# Mus musculus Spermatogenesis-associated protein 7 homolog (Spata7) [Q80VP2]

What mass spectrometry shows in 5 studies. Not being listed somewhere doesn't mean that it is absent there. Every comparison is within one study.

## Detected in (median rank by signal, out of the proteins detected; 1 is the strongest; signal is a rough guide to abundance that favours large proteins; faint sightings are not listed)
• tendon — #230 of 2300 (1 study)
• sperm — #2800 of 4200 (1 study)
• testis — #5200 of 8400 (1 study)

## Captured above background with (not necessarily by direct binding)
• LysoTag lysosome IP vs mock IP, wild-type VPS35, in anti-HA pull-downs from immortalized mouse embryonic fibroblasts: quantified only in WT lysosome IP (n=6)
• LysoTag lysosome IP vs mock IP, VPS35 D620N, in anti-HA pull-downs from immortalized mouse embryonic fibroblasts: quantified only in D620N lysosome IP (n=6)
• PSD95 intrabody-TurboID vs control TurboID, wild-type mice, 1 month, in biotinylated proteins captured from hippocampal CA1 pyramidal neurons of mice: 2.4× (n=4)
• PSD95 intrabody-TurboID vs control TurboID, wild-type mice, 6 months, in biotinylated proteins captured from hippocampal CA1 pyramidal neurons of mice: 2.6× (n=4)